Title: Putative formate dehydrogenase YrhE (yrhE) in Bacillus subtilis

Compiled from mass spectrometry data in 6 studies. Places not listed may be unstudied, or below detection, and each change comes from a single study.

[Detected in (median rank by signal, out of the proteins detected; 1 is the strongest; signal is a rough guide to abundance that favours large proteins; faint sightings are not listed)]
- cultured cells; no. 570 of 1700 (5 studies, 480 to 770)
- pellicle biofilm; no. 1500 of 2500 (1 study)

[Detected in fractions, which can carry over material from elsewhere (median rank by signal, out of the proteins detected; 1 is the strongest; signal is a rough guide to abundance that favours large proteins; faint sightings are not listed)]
- cultured cells, soluble fraction; no. 490 of 1700 (1 study)

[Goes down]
- Bacillus subtilis PY79 wild-type cells; 3% ethanol (60 min) vs untreated: 1.7× (n=3)
- Bacillus subtilis PY79 cells with clean deletion of rsbRA-rsbS and all other stressosome components; 3% ethanol (60 min) vs untreated, in stressosome deletion strain: 1.7× (n=3)
- Bacillus subtilis 168 cells grown in LB; transition phase vs late exponential phase, wild type: 1.5× (n=4)